## Mus musculus Polyadenylate-binding protein (Pabpc6)

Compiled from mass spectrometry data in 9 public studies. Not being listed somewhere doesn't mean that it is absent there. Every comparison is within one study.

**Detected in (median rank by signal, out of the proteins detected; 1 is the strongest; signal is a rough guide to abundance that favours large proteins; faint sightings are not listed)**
- Th2 cells [no. 720 of 7100 (1 study)]
- forearm bone [no. 740 of 6400 (1 study)]
- femur [no. 840 of 6200 (1 study)]
- pelvis [no. 850 of 6100 (1 study)]
- calvaria [no. 1000 of 4600 (1 study)]
- hippocampal neurons [no. 1800 of 8000 (1 study)]
- CD8+ T cells [no. 4200 of 7700 (1 study)]
- intestine [no. 4500 of 8000 (1 study)]
- embryonic fibroblasts [no. 4400 of 6400 (1 study)]

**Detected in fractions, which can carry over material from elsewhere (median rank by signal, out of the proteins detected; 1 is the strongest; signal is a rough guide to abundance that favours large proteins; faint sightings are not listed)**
- K7M2 cells, extracellular vesicles [no. 28 of 700 (1 study)]

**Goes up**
- medium from Atg7 knockout adipocytes vs medium from wild type adipocytes, both on high-fat diet — medium conditioned for 24 h by gonadal white adipose tissue adipocytes from high-fat-diet-fed mice — 1.8x (n=4)

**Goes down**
- postnatal day 15 vs day 10 — oocytes isolated from mouse ovaries — 2x (n=6)